DEACI_0585 Bacterial capsule synthesis protein PGA_cap YfkN, Acididesulfobacillus acetoxydans

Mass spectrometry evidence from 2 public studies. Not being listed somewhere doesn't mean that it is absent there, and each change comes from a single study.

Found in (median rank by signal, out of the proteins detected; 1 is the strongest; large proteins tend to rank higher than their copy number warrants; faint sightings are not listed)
- cultured cells — rank 150 of 1500 (1 study)

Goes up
- pH 3.9 vs pH 5.0 growth [Acididesulfobacillus acetoxydans strain INE biomass grown in batch bioreactors on glycerol and sulfate]: 2.1× (n=2)

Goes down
- nitrate vs sulfate as electron acceptor [Acididesulfobacillus acetoxydans cultures]: 2.9× (n=4)